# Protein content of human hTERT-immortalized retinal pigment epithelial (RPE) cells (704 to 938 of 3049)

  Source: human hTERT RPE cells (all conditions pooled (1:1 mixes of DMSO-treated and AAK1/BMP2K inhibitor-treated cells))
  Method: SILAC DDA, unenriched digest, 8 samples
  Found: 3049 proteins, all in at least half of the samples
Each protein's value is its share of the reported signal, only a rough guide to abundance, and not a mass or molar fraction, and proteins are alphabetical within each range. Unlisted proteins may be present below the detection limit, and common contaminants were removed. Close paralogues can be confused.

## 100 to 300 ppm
AAAS (Aladin); ACOT7 (Cytosolic acyl coenzyme A thioester hydrolase); ACSL4 (Long-chain-fatty-acid--CoA ligase 4); ADSS2 (Adenylosuccinate synthetase isozyme 2); AHSA1 (Activator of 90 kDa heat shock protein ATPase homolog 1); AK1 (Adenylate kinase isoenzyme 1); ALDH1A3 (Retinaldehyde dehydrogenase 3); ALYREF (THO complex subunit 4); ANP32E (Acidic leucine-rich nuclear phosphoprotein 32 family member E); ANXA4 (Annexin A4); AP1B1 (AP-1 complex subunit beta-1); AP1G1 (AP-1 complex subunit gamma-1); AP2M1 (AP-2 complex subunit mu); AP3D1 (AP-3 complex subunit delta-1); API5 (Apoptosis inhibitor 5); APMAP (Adipocyte plasma membrane-associated protein); APRT (Adenine phosphoribosyltransferase); ARL1 (ADP-ribosylation factor-like protein 1); ARPC1A (Actin-related protein 2/3 complex subunit 1A); ASNS (Asparagine synthetase [glutamine-hydrolyzing]); ASPH (Aspartyl/asparaginyl beta-hydroxylase); ATL3 (Atlastin-3); ATP5F1C (ATP synthase F(1) complex subunit gamma, mitochondrial); ATP5F1D (ATP synthase F(1) complex subunit delta, mitochondrial); ATP5PB (ATP synthase peripheral stalk subunit b, mitochondrial); ATXN10 (Ataxin-10); B2M (Beta-2-microglobulin); BAG3 (BAG family molecular chaperone regulator 3); BASP1 (Brain acid soluble protein 1).
BCAT1 (Branched-chain-amino-acid aminotransferase, cytosolic); BSG (Basigin); BUB3 (Mitotic checkpoint protein BUB3); CAMK2D (Calcium/calmodulin-dependent protein kinase type II subunit delta); CAPZA2 (F-actin-capping protein subunit alpha-2); CAV1 (Caveolin-1); CBX5 (Chromobox protein homolog 5); CCAR2 (Cell cycle and apoptosis regulator protein 2); CCN1 (CCN family member 1); CDV3 (Protein CDV3 homolog); CEP170 (Centrosomal protein of 170 kDa); CIRBP (Cold-inducible RNA-binding protein); CNBP (CCHC-type zinc finger nucleic acid binding protein); CNPY2 (Protein canopy homolog 2); COMT (Catechol O-methyltransferase); COPS2 (COP9 signalosome complex subunit 2); COPS4 (COP9 signalosome complex subunit 4); COPZ1 (Coatomer subunit zeta-1); CORO1B (Coronin-1B); CROCC (Rootletin); CTNND1 (Catenin delta-1); CTSC (Dipeptidyl peptidase 1); CUL4B (Cullin-4B); CUTA (Protein CutA); CYFIP1 (Cytoplasmic FMR1-interacting protein 1); DBNL (Drebrin-like protein); DDT (D-dopachrome decarboxylase); DDX39A (ATP-dependent RNA helicase DDX39A); DEK (Protein DEK).
DHFR (Dihydrofolate reductase); DLD (Dihydrolipoyl dehydrogenase, mitochondrial); DLST (Dihydrolipoyllysine-residue succinyltransferase component of 2-oxoglutarate dehydrogenase complex, mitochondrial); DNAJA2 (DnaJ homolog subfamily A member 2); DPP3 (Dipeptidyl peptidase 3); DTYMK (Thymidylate kinase); DYNC1LI1 (Cytoplasmic dynein 1 light intermediate chain 1); DYNC1LI2 (Cytoplasmic dynein 1 light intermediate chain 2); DYNLL1 (Dynein light chain 1, cytoplasmic); DYNLT1 (Dynein light chain Tctex-type 1); ECE1 (Endothelin-converting enzyme 1); EFHD2 (EF-hand domain-containing protein D2); EIF2A (Eukaryotic translation initiation factor 2A); EIF2S2 (Eukaryotic translation initiation factor 2 subunit 2); EIF3G (Eukaryotic translation initiation factor 3 subunit G); EIF5 (Eukaryotic translation initiation factor 5); EIF5B (Eukaryotic translation initiation factor 5B); ELOB (Elongin-B); ELOC (Elongin-C); ERH (Enhancer of rudimentary homolog); ERO1A (ERO1-like protein alpha); ETFB (Electron transfer flavoprotein subunit beta); ETHE1 (Persulfide dioxygenase ETHE1, mitochondrial); EWSR1 (RNA-binding protein EWS); FAM114A1 (Protein NOXP20); FAU (Ubiquitin-like FUBI-ribosomal protein eS30 fusion protein); FBL (rRNA 2'-O-methyltransferase fibrillarin); FDPS (Farnesyl pyrophosphate synthase); FEN1 (Flap endonuclease 1).
FERMT2 (Fermitin family homolog 2); FKBP10 (Peptidyl-prolyl cis-trans isomerase FKBP10); G3BP2 (Ras GTPase-activating protein-binding protein 2); GBA1 (Lysosomal acid glucosylceramidase); GBF1 (Golgi-specific brefeldin A-resistance guanine nucleotide exchange factor 1); GDI1 (Rab GDP dissociation inhibitor alpha); GET3 (ATPase GET3); GLS (Glutaminase kidney isoform, mitochondrial); GSR (Glutathione reductase, mitochondrial); HADH (Hydroxyacyl-coenzyme A dehydrogenase, mitochondrial); HADHB (Trifunctional enzyme subunit beta, mitochondrial); HERC4 (Probable E3 ubiquitin-protein ligase HERC4); HMGA1 (High mobility group protein HMG-I/HMG-Y); HMGB2 (High mobility group protein B2); HMGN3 (High mobility group nucleosome-binding domain-containing protein 3); HNRNPUL1 (Heterogeneous nuclear ribonucleoprotein U-like protein 1); HP1BP3 (Heterochromatin protein 1-binding protein 3); HPRT1 (Hypoxanthine-guanine phosphoribosyltransferase); HSD17B10 (3-hydroxyacyl-CoA dehydrogenase type-2); HUWE1 (E3 ubiquitin-protein ligase HUWE1); IDE (Insulin-degrading enzyme); IDH2 (Isocitrate dehydrogenase [NADP], mitochondrial); IDH3A (Isocitrate dehydrogenase [NAD] subunit alpha, mitochondrial); ILK (Scaffold protein ILK); IMMT (MICOS complex subunit MIC60); INF2 (Inverted formin-2); JPT1 (Jupiter microtubule associated homolog 1); KPNA6 (Importin subunit alpha-7); LARP1 (La-related protein 1).
LMNB2 (Lamin-B2); LRRFIP1 (Leucine-rich repeat flightless-interacting protein 1); MANF (Mesencephalic astrocyte-derived neurotrophic factor); MAP2K2 (Dual specificity mitogen-activated protein kinase kinase 2); MMS19 (MMS19 nucleotide excision repair protein homolog); MT1E (Metallothionein-1E); MTPN (Myotrophin); MTREX (Exosome RNA helicase MTR4); MYBBP1A (Myb-binding protein 1A); NAA15 (N-alpha-acetyltransferase 15, NatA auxiliary subunit); NAGK (N-acetyl-D-glucosamine kinase); NAMPT (Nicotinamide phosphoribosyltransferase); NCEH1 (Neutral cholesterol ester hydrolase 1); NDUFS1 (NADH-ubiquinone oxidoreductase 75 kDa subunit, mitochondrial); NHERF1 (Na(+)/H(+) exchange regulatory cofactor NHE-RF1); NMT1 (Glycylpeptide N-tetradecanoyltransferase 1); NSFL1C (NSFL1 cofactor p47); NUCB2 (Nucleobindin-2); NUDT5 (ADP-sugar pyrophosphatase); NUP93 (Nuclear pore complex protein Nup93); OTUB1 (Ubiquitin thioesterase OTUB1); OXSR1 (Serine/threonine-protein kinase OSR1); PABPC4 (Polyadenylate-binding protein 4); PAFAH1B1 (Platelet-activating factor acetylhydrolase IB subunit beta); PARP1 (Poly [ADP-ribose] polymerase 1); PCMT1 (Protein-L-isoaspartate(D-aspartate) O-methyltransferase); PDCD5 (Programmed cell death protein 5); PFAS (Phosphoribosylformylglycinamidine synthase); PFKL (ATP-dependent 6-phosphofructokinase, liver type).
PGM1 (Phosphoglucomutase-1); PHPT1 (14 kDa phosphohistidine phosphatase); PICALM (Phosphatidylinositol-binding clathrin assembly protein); PITRM1 (Presequence protease, mitochondrial); POLA1 (DNA polymerase alpha catalytic subunit); POTEE (POTE ankyrin domain family member E); PPIF (Peptidyl-prolyl cis-trans isomerase F, mitochondrial); PPM1G (Protein phosphatase 1G); PPP1R12A (Protein phosphatase 1 regulatory subunit 12A); PRDX4 (Peroxiredoxin-4); PRKAR1A (cAMP-dependent protein kinase type I-alpha regulatory subunit); PRMT5 (Protein arginine N-methyltransferase 5); PSMB3 (Proteasome subunit beta type-3); PSMB4 (Proteasome subunit beta type-4); PSMB5 (Proteasome subunit beta type-5); PSMB6 (Proteasome subunit beta type-6); PSMD4 (26S proteasome non-ATPase regulatory subunit 4); PSMD8 (26S proteasome non-ATPase regulatory subunit 8); PSPH (Phosphoserine phosphatase); RAB14 (Ras-related protein Rab-14); RAB2A (Ras-related protein Rab-2A); RAB5C (Ras-related protein Rab-5C); RAB6A (Ras-related protein Rab-6A); RAC1 (Ras-related C3 botulinum toxin substrate 1); RAI14 (Ankycorbin); RAP1B (Ras-related protein Rap-1b); RAP1GDS1 (Rap1 GTPase-GDP dissociation stimulator 1); RBBP4 (Histone-binding protein RBBP4); RBM14 (RNA-binding protein 14).
RBM39 (RNA-binding protein 39); RHOC (Rho-related GTP-binding protein RhoC); RNPEP (Aminopeptidase B); RPA3 (Replication protein A 14 kDa subunit); RPL29 (Large ribosomal subunit protein eL29); RPL36A (Large ribosomal subunit protein eL42); RPL38 (Large ribosomal subunit protein eL38); RSU1 (Ras suppressor protein 1); RTTN (Rotatin); SAE1 (SUMO-activating enzyme subunit 1); SCARB2 (Lysosome membrane protein 2); SCRN1 (Secernin-1); SDHA (Succinate dehydrogenase [ubiquinone] flavoprotein subunit, mitochondrial); SEC61A1 (Protein transport protein Sec61 subunit alpha isoform 1); SEPTIN11 (Septin-11); SERPINB6 (Serpin B6); SF3A1 (Splicing factor 3A subunit 1); SF3A3 (Splicing factor 3A subunit 3); SFRP1 (Secreted frizzled-related protein 1); SH3GL1 (Endophilin-A2); SLC25A5 (ADP/ATP translocase 2); SLC2A1 (Solute carrier family 2, facilitated glucose transporter member 1); SMC4 (Structural maintenance of chromosomes protein 4); SNRPA (U1 small nuclear ribonucleoprotein A); SNRPE (Small nuclear ribonucleoprotein E); SNRPN (Small nuclear ribonucleoprotein-associated protein N); SRI (Sorcin); SRP68 (Signal recognition particle subunit SRP68); SRP72 (Signal recognition particle subunit SRP72).
SRP9 (Signal recognition particle 9 kDa protein); SRRM2 (Serine/arginine repetitive matrix protein 2); STK24 (Serine/threonine-protein kinase 24); STMN2 (Stathmin-2); SUB1 (Activated RNA polymerase II transcriptional coactivator p15); SUGT1 (Protein SGT1 homolog); SUMO2 (Small ubiquitin-related modifier 2); SURF4 (Surfeit locus protein 4); TBCA (Tubulin-specific chaperone A); TFG (Protein TFG); TGFB1I1 (Transforming growth factor beta-1-induced transcript 1 protein); THBS1 (Thrombospondin-1); TOMM34 (Mitochondrial import receptor subunit TOM34); TRIM25 (E3 ubiquitin/ISG15 ligase TRIM25); TRIP6 (Thyroid receptor-interacting protein 6); TUBG1 (Tubulin gamma-1 chain); TWF1 (Twinfilin-1); TWF2 (Twinfilin-2); TXNL1 (Thioredoxin-like protein 1); UBE2K (Ubiquitin-conjugating enzyme E2 K); UBE2V2 (Ubiquitin-conjugating enzyme E2 variant 2); UBXN1 (UBX domain-containing protein 1); UCHL3 (Ubiquitin carboxyl-terminal hydrolase isozyme L3); UGP2 (UTP--glucose-1-phosphate uridylyltransferase); UPF1 (Regulator of nonsense transcripts 1); UROD (Uroporphyrinogen decarboxylase); USO1 (General vesicular transport factor p115); VAT1 (Synaptic vesicle membrane protein VAT-1 homolog); VCAN (Versican core protein).
VPS26A (Vacuolar protein sorting-associated protein 26A); VPS29 (Vacuolar protein sorting-associated protein 29); XPNPEP1 (Xaa-Pro aminopeptidase 1).